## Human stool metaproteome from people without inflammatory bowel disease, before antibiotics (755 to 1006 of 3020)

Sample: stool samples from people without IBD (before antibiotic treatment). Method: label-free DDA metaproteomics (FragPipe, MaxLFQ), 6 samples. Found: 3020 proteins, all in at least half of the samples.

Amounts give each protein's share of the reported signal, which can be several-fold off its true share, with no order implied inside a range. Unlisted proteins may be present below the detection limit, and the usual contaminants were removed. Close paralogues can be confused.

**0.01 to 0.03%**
gene_or_accession,name
ACTN2,Alpha-actinin-2
CD177,CD177 antigen
CEACAM6,Cell adhesion molecule CEACAM6
CEL,Bile salt-activated lipase
DPP4,Dipeptidyl peptidase 4
ENO1,Alpha-enolase
EPCAM,Epithelial cell adhesion molecule
MGYG000000017_01085,30S ribosomal protein S1
MGYG000000118_02030,Chaperone protein DnaK
MGYG000000383_00685,60 kDa chaperonin
MGYG000000547_00305,Aldehyde-alcohol dehydrogenase
MGYG000000623_00393,hypothetical protein
MGYG000002276_02834,Succinate-semialdehyde dehydrogenase (acetylating)
MGYG000002927_01007,Aspartate carbamoyltransferase
MGYG000003168_01410,Dihydroorotase
MGYG000004276_01141,NAD-specific glutamate dehydrogenase
MGYG000004861_01326,NADP-specific glutamate dehydrogenase
MGYG000004982_00866,Aldehyde-alcohol dehydrogenase
MGYG000005461_01379,Propanediol utilization protein PduU
MGYG000005511_00293,NADP-specific glutamate dehydrogenase
MGYG000006068_00493,50S ribosomal protein L2
MGYG000006544_01244,Elongation factor Tu
MGYG000006720_01225,Phosphoglycerate kinase
MGYG000006762_01862,HPr kinase/phosphorylase
MGYG000006874_01899,Succinate-semialdehyde dehydrogenase (acetylating)
MGYG000007091_01340,Chaperone protein DnaK
MGYG000007157_02083,60 kDa chaperonin
MGYG000007220_00327,Propanediol utilization protein PduA
MGYG000007502_01054,Trehalose import ATP-binding protein SugC
MGYG000007845_00707,"2,3-bisphosphoglycerate-independent phosphoglycerate mutase"
MGYG000007952_01387,hypothetical protein
MGYG000007966_00646,"3D-(3,5/4)-trihydroxycyclohexane-1,2-dione hydrolase"
MGYG000008405_00657,Elongation factor G
MGYG000008642_00282,Glutathione-binding protein GsiB
MGYG000008765_02280,Sulfate adenylyltransferase
MGYG000009069_00156,Reverse rubrerythrin-1
MGYG000009311_00374,Chaperone protein DnaK
MGYG000009418_01450,"Pyruvate, phosphate dikinase"
MGYG000009964_01417,Alanine dehydrogenase 2
MGYG000010235_00832,hypothetical protein
MGYG000010608_02096,60 kDa chaperonin
MGYG000010977_01354,Chaperone protein DnaK
MGYG000011263_00050,Short-chain-enoyl-CoA hydratase
MGYG000012338_01240,hypothetical protein
MGYG000012915_00473,hypothetical protein
MGYG000013518_00440,Aldehyde-alcohol dehydrogenase
MGYG000013620_00644,Glucose-6-phosphate isomerase
MGYG000014645_01401,GMP synthase [glutamine-hydrolyzing]
MGYG000016090_00668,hypothetical protein
MGYG000016774_00913,"Beta-1,4-mannooligosaccharide phosphorylase"
MGYG000016942_01195,Fructosamine deglycase FrlB
MGYG000017287_01756,Hydroxylamine reductase
MGYG000017810_00372,Propanediol utilization protein PduA
MGYG000017846_01154,3-hydroxybutyryl-CoA dehydrogenase
MGYG000017899_01894,60 kDa chaperonin
MGYG000018320_00683,Phosphoenolpyruvate carboxykinase (ATP)
MGYG000018705_00784,"Pyruvate, phosphate dikinase"
MGYG000019347_00342,Fructose-bisphosphate aldolase
MGYG000019523_01461,Putative carbamoyltransferase YgeW
MGYG000019971_01025,3-hydroxybutyryl-CoA dehydrogenase
MGYG000020515_00326,NAD-specific glutamate dehydrogenase
MGYG000020954_00835,Elongation factor Tu
MGYG000022883_01839,hypothetical protein
MGYG000024193_02902,HPr kinase/phosphorylase
MGYG000024859_01573,Fructose-bisphosphate aldolase
MGYG000024898_00378,hypothetical protein
MGYG000025148_01812,Elongation factor G
MGYG000026502_01371,Oleate hydratase
MGYG000029334_01165,Butanoate coenzyme A-transferase
MGYG000029510_01375,Phosphate acetyltransferase
MGYG000031237_00986,"Cellulose 1,4-beta-cellobiosidase"
MGYG000031571_01326,Amino-acid carrier protein AlsT
MGYG000033407_00318,"2,3-bisphosphoglycerate-independent phosphoglycerate mutase"
MGYG000033818_01340,(R)-2-hydroxyisocaproyl-CoA dehydratase alpha subunit
MGYG000037348_02751,Elongation factor G
MGYG000039309_01287,GMP synthase [glutamine-hydrolyzing]
MGYG000041008_00918,hypothetical protein
MGYG000041517_01512,hypothetical protein
MGYG000044287_00139,Elongation factor Tu
MGYG000045283_02777,Methylthioribulose-1-phosphate dehydratase
MGYG000045729_01324,Polyribonucleotide nucleotidyltransferase
MGYG000045893_02022,Ketol-acid reductoisomerase (NADP(+))
MGYG000046369_01574,Ribonuclease
MGYG000046859_00180,Betaine aldehyde dehydrogenase
MGYG000047728_00517,Phosphoenolpyruvate carboxykinase (ATP)
MGYG000049578_01339,hypothetical protein
MGYG000049942_00785,Aspartate-semialdehyde dehydrogenase 2
MGYG000051423_00928,Aspartate-semialdehyde dehydrogenase 2
MGYG000051925_00887,HTH-type transcriptional repressor PurR
MGYG000053167_01814,Chaperone protein DnaK
MGYG000055434_00360,Xylose isomerase
MGYG000055620_02171,hypothetical protein
MGYG000059311_03337,hypothetical protein
MGYG000059883_00589,hypothetical protein
MGYG000059883_01492,Glucose-6-phosphate isomerase
MGYG000060095_01744,Triosephosphate isomerase
MGYG000061237_01117,Formate--tetrahydrofolate ligase
MGYG000063563_01801,L-fucose isomerase
MGYG000064416_01513,Elongation factor Tu
MGYG000065189_00453,hypothetical protein
MGYG000065207_00426,Phosphoglycerate kinase
MGYG000068846_00815,Putative aminotransferase/MSMEI_6121
MGYG000074009_00162,Chaperone protein DnaK
MGYG000075201_00983,hypothetical protein
MGYG000075348_00652,Glucosamine-6-phosphate deaminase
MGYG000076846_02169,hypothetical protein
MGYG000077023_01912,Acetate kinase
MGYG000077423_01987,Meso-diaminopimelate D-dehydrogenase
MGYG000078051_00869,Elongation factor Tu
MGYG000078797_00867,"Acyl-CoA dehydrogenase, short-chain specific"
MGYG000081540_00524,hypothetical protein
MGYG000083162_00252,L-arabinose isomerase
MGYG000084109_00418,Phosphoenolpyruvate carboxykinase
MGYG000088239_00267,hypothetical protein
MGYG000088523_01507,NADP-specific glutamate dehydrogenase
MGYG000090808_00875,Glyceraldehyde-3-phosphate dehydrogenase
MGYG000091408_01226,Cysteine synthase
MGYG000093607_01322,Pyruvate synthase
MGYG000094882_02035,Triosephosphate isomerase
MGYG000095493_00126,"Acyl-CoA dehydrogenase, short-chain specific"
MGYG000096620_01186,Chaperone protein DnaK
MGYG000099166_00511,Acetyl-CoA acetyltransferase
MGYG000099323_00886,Acetate kinase
MGYG000099942_00179,hypothetical protein
MGYG000100756_00090,Caffeyl-CoA reductase-Etf complex subunit CarE
MGYG000101093_01407,Glyceraldehyde-3-phosphate dehydrogenase
MGYG000102265_00303,Pyridoxal 5'-phosphate synthase subunit PdxS
MGYG000103193_00054,hypothetical protein
MGYG000105094_00659,Inositol 2-dehydrogenase/D-chiro-inositol 3-dehydrogenase
MGYG000105806_00117,"NAD(P)H-quinone oxidoreductase subunit I, chloroplastic"
MGYG000106439_00248,hypothetical protein
MGYG000106897_00076,Aspartate carbamoyltransferase
MGYG000107518_02383,Bifunctional protein FolD protein
MGYG000108968_01247,hypothetical protein
MGYG000110355_00690,Transketolase
MGYG000110586_01079,hypothetical protein
MGYG000110862_00184,Elongation factor Tu
MGYG000111859_00200,hypothetical protein
MGYG000114878_01551,hypothetical protein
MGYG000116749_00288,60 kDa chaperonin
MGYG000117730_01231,L-fucose isomerase
MGYG000118150_01025,Crotonobetainyl-CoA dehydrogenase
MGYG000119477_00727,Trifunctional nucleotide phosphoesterase protein YfkN
MGYG000120630_00767,Uronate isomerase
MGYG000124463_00672,Acetate kinase
MGYG000129405_01274,Phosphoglycerate kinase
MGYG000131498_00312,NADP-specific glutamate dehydrogenase
MGYG000132713_00676,4-hydroxybutyryl-CoA dehydratase/vinylacetyl-CoA-Delta-isomerase
MGYG000133743_02423,hypothetical protein
MGYG000135209_01839,Trehalose import ATP-binding protein SugC
MGYG000135444_01090,hypothetical protein
MGYG000136584_01668,Short-chain-enoyl-CoA hydratase
MGYG000138359_01945,Ornithine carbamoyltransferase
MGYG000138817_00891,Glutamine synthetase
MGYG000139030_01906,30S ribosomal protein S1
MGYG000143596_01670,hypothetical protein
MGYG000144849_01300,Formate--tetrahydrofolate ligase
MGYG000144988_00467,hypothetical protein
MGYG000145167_04183,hypothetical protein
MGYG000149557_02005,Elongation factor G
MGYG000150866_00981,hypothetical protein
MGYG000150866_00983,hypothetical protein
MGYG000151083_00506,hypothetical protein
MGYG000151178_00486,Putrescine aminotransferase
MGYG000151307_02350,Elongation factor G
MGYG000151891_01752,hypothetical protein
MGYG000152445_00001,hypothetical protein
MGYG000153962_00424,hypothetical protein
MGYG000154737_00140,Elongation factor G
MGYG000155027_00604,Chaperone protein DnaK
MGYG000155093_01226,Elongation factor Tu
MGYG000156048_02517,hypothetical protein
MGYG000156665_00959,Chaperone protein DnaK
MGYG000159094_02193,"Beta-1,4-mannooligosaccharide phosphorylase"
MGYG000162610_01571,hypothetical protein
MGYG000162810_01742,Aspartate-semialdehyde dehydrogenase 2
MGYG000163806_01846,putative succinyl-diaminopimelate desuccinylase
MGYG000164417_00612,Acetate kinase
MGYG000164932_00634,Multiple sugar-binding protein
MGYG000168551_02142,hypothetical protein
MGYG000169436_02061,Glutaconyl-CoA decarboxylase subunit alpha
MGYG000169910_00419,Formate acetyltransferase
MGYG000170822_00779,hypothetical protein
MGYG000171544_01141,Acryloyl-CoA reductase electron transfer subunit beta
MGYG000175680_00084,Acryloyl-CoA reductase electron transfer subunit beta
MGYG000176931_00931,L-fucose isomerase
MGYG000177761_00569,hypothetical protein
MGYG000180516_00180,Phosphoenolpyruvate carboxykinase (ATP)
MGYG000183839_02557,Cellobiose phosphorylase
MGYG000186292_01594,hypothetical protein
MGYG000186984_00426,Methylthioribulose-1-phosphate dehydratase
MGYG000187594_01518,Rubrerythrin-1
MGYG000188052_01503,Purine-binding protein
MGYG000188262_00481,hypothetical protein
MGYG000189862_01262,hypothetical protein
MGYG000191001_01389,Ketol-acid reductoisomerase (NAD(+))
MGYG000193344_00827,NADP-specific glutamate dehydrogenase
MGYG000194417_03043,Chaperone protein DnaK
MGYG000195473_01280,"Ornithine carbamoyltransferase, catabolic"
MGYG000205183_02310,hypothetical protein
MGYG000212554_01754,hypothetical protein
MGYG000214423_00626,Elongation factor G
MGYG000215712_00900,hypothetical protein
MGYG000215770_01865,Reverse rubrerythrin-2
MGYG000217056_03598,Glyceraldehyde-3-phosphate dehydrogenase A
MGYG000217951_00610,hypothetical protein
MGYG000219901_01957,Elongation factor Tu
MGYG000223263_00352,Trehalose import ATP-binding protein SugC
MGYG000224167_00857,Trehalose import ATP-binding protein SugC
MGYG000224973_03431,TonB-dependent receptor SusC
MGYG000225691_00434,NADP-specific glutamate dehydrogenase
MGYG000226636_00542,Elongation factor Tu
MGYG000230458_00233,Formate acetyltransferase
MGYG000234666_00321,Elongation factor Tu
MGYG000236854_02041,Elongation factor Tu
MGYG000237136_01880,Transaldolase
MGYG000238191_01552,Aldehyde-alcohol dehydrogenase
MGYG000238403_01539,Membrane lipoprotein TmpC
MGYG000239582_01532,hypothetical protein
MGYG000241184_01054,hypothetical protein
MGYG000244051_00873,Succinate-semialdehyde dehydrogenase (acetylating)
MGYG000245525_00746,Methylmalonyl-CoA carboxyltransferase 5S subunit
MGYG000245623_00795,Phosphoribosylamine--glycine ligase
MGYG000245718_00555,"1,4-alpha-glucan branching enzyme GlgB"
MGYG000251904_02004,Chaperone protein DnaK
MGYG000252041_00752,Formate acetyltransferase
MGYG000254055_00939,Cysteine desulfurase IscS
MGYG000259092_01160,Ketol-acid reductoisomerase (NAD(+))
MGYG000260599_00472,hypothetical protein
MGYG000263894_00643,Aspartate-semialdehyde dehydrogenase
MGYG000270388_01447,Dihydroxy-acid dehydratase
MGYG000271237_01218,Formate--tetrahydrofolate ligase
MGYG000271573_01818,Acryloyl-CoA reductase electron transfer subunit gamma
MGYG000271974_00306,Acetyl-CoA acetyltransferase
MGYG000273320_01379,Fructose import binding protein FruE
MGYG000273333_02952,Ketol-acid reductoisomerase (NADP(+))
MGYG000275161_02125,Phosphoserine aminotransferase
MGYG000276357_00499,hypothetical protein
MGYG000277675_00346,hypothetical protein
MGYG000278003_02183,hypothetical protein
MGYG000278816_01347,hypothetical protein
MGYG000281023_02223,Flagellin D
MGYG000284447_00059,hypothetical protein
MGYG000286542_00622,Elongation factor G
MGYG000289043_00351,hypothetical protein
MYH2,Myosin-2
MYH7,Myosin-7
NT5E,5'-nucleotidase
PLBD1,Phospholipase B-like 1
PRG2,Bone marrow proteoglycan
RNASE3,Eosinophil cationic protein
SERPINB1,Leukocyte elastase inhibitor